## Mus musculus Cish, Cytokine-inducible SH2-containing protein

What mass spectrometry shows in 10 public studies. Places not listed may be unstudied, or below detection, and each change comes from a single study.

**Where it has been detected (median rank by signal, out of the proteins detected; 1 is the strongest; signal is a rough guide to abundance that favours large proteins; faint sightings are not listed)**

  cytotoxic T cells: no. 4000 of 6800 (3 studies, 3400 to 4200)
  CD8+ T cells: no. 4800 of 7900 (1 study)

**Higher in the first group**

  activated vs naive, in primary B cells from mouse lymph nodes: quantified only in Activated control (n=3)
  LPS and IL-4 (24 h) vs naive, in CD19+ B cells sorted from lymph nodes of adult C57BL/6 mice: quantified only in LPS + IL-4 (n=3)
  anti-CD40 + IL-4 (40 h) vs naive, in B cells purified from lymph nodes of adult C57BL/6 mice: quantified only in CD40 + IL-4 (n=3)
  anti-IgM + anti-CD40 + IL-4 (40 h) vs naive, in B cells purified from lymph nodes of adult C57BL/6 mice: quantified only in IgM + CD40 + IL-4 (n=3)
  anti-IgM + IL-4 (40 h) vs naive, in B cells purified from lymph nodes of adult C57BL/6 mice: quantified only in IgM + IL-4 (n=3)
  CD3/CD28 activation for 24 h vs non-stimulated, empty vector, in primary CD4+ T cells from mice transduced with an empty vector: 6× (n=4)
  CD3/CD28 activation for 48 h vs non-stimulated, empty vector, in primary CD4+ T cells from mice transduced with an empty vector: 5.1× (n=4)
  CD3/CD28 stimulation for 48 h vs not stimulated, Foxk1 knockout, in CD8+ T cells from wild-type mice: quantified only in KO 48 h (n=4)
  4.5 h anti-CD3 restimulation vs IL-2 only, Usp30 knockout, in in vitro activated cytotoxic T lymphocytes from mouse, maintained in IL-2: 1.6× (n=4)
  IL-4 and IL-33 vs untreated, in cultured primary mouse mast cells: 2.2× (n=4)
  IgE, IL-4 and IL-33 vs untreated, in cultured primary mouse mast cells: 3× (n=4)

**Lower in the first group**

  MYCi361 vs untreated, both activated, in primary B cells from mouse lymph nodes: 11× (n=3)
  cycloheximide vs none, during 4.5 h anti-CD3 restimulation, wild type, in in vitro activated cytotoxic T lymphocytes from mouse, maintained in IL-2: 2.8× (n=4)
  cycloheximide vs none, during 4.5 h anti-CD3 restimulation, Usp30 knockout, in in vitro activated cytotoxic T lymphocytes from mouse, maintained in IL-2: 2.7× (n=4)
  Slc6a6 (TauT) knockout vs wild type, in Lin-negative leukemia stem cells sorted from spleens of leukemic mice: 1.9× (n=5)

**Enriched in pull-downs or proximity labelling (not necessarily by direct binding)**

  CIS pull-down vs IgG control, in immunoprecipitates from mouse D10 T helper cells: quantified only in CIS IP (n=2)